Leu-Gln

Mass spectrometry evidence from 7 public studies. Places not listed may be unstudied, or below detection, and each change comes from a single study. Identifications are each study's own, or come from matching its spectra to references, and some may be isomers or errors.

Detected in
• A549 cells (Homo sapiens); 2 studies
• jejunum lumen (Homo sapiens); 1 study
• A549 cells (Homo sapiens with Rickettsia parkeri); 1 study
• hippocampus (Mus musculus); 1 study
• hypothalamus (Mus musculus); 1 study
• medulla (Mus musculus); 1 study
• midbrain (Mus musculus); 1 study
• olfactory bulb (Mus musculus); 1 study
• pons (Mus musculus); 1 study
• thalamus (Mus musculus); 1 study
• basal ganglia (Mus musculus); 1 study
• cecal contents (Mus musculus); 1 study
• cecal contents (Mus musculus with Eggerthella lenta); 1 study
• large intestine contents (Mus musculus); 1 study
• large intestine contents (Mus musculus with Eggerthella lenta); 1 study
• small intestine contents (Mus musculus); 1 study
• small intestine contents (Mus musculus with Eggerthella lenta); 1 study
• small intestine lumen (microbial community with Homo sapiens); 1 study
• stool (microbial community with Homo sapiens); 1 study

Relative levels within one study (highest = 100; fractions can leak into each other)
• Mus musculus: hypothalamus 100, medulla 93, pons 86, cerebellum 85, down to olfactory bulb 31

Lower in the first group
• doxycycline (endogenous NRF2 knockdown, full-length NRF2 rescue) vs no doxycycline [human A549 lung cancer cells with doxycycline-inducible NRF2 shRNA and shRNA-resistant full-length NRF2]: 1.8× (n=4)
• A-485 vs DMSO, both with doxycycline [human A549 lung cancer cells with doxycycline-inducible NRF2 shRNA and luciferase control]: 1.6× (n=4)

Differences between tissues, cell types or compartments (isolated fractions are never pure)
• cerebellum vs cerebral cortex, both 16 weeks old [Mus musculus]: 2.4× higher (n=16)
• olfactory bulb vs cerebral cortex [brain regions of 92-week-old wild-type C57BL/6N mice]: 2.9× lower (n=15)